Title: glpR, Glycerol-3-phosphate regulon repressor, Escherichia coli

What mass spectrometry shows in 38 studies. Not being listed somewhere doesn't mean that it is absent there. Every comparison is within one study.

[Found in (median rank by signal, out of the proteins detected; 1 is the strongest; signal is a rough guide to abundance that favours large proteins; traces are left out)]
- cultured cells (Escherichia coli with Escherichia phage hildybeyeler)	no. 940 of 2400 (1 study)
- cultured cells	no. 960 of 2100 (33 studies, middle half 810 to 1200)
- cultured cells (Escherichia coli with Piromyces finnis)	no. 910 of 1600 (1 study)
- biofilm	no. 1100 of 2200 (2 studies)
- cultured cells (Escherichia coli with Escherichia virus T7)	no. 1300 of 2700 (1 study)

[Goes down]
- Escherichia coli K-12 cells | editing-deficient IleRS vs wild-type IleRS, both with clpB deletion and norvaline added | 1.8× (n=4)
- Escherichia coli K-12 cells | norvaline added vs no addition, editing-deficient IleRS with clpB deletion | 1.7× (n=4)
- Escherichia coli K-12 cells | norvaline added vs no addition, editing-deficient IleRS | 1.5× (n=4)
- Escherichia coli W3110 Δrha cells carrying a rhamnose-inducible expression vector, grown in LB | periplasmic hGH production (PhoA signal peptide) vs empty vector | 1.9× (n=3)
- Escherichia coli K-12 MG1655 cells grown in Gutnick minimal medium and nitrogen-starved for 24 h | hfq deletion vs wild type | 7.2× (n=3)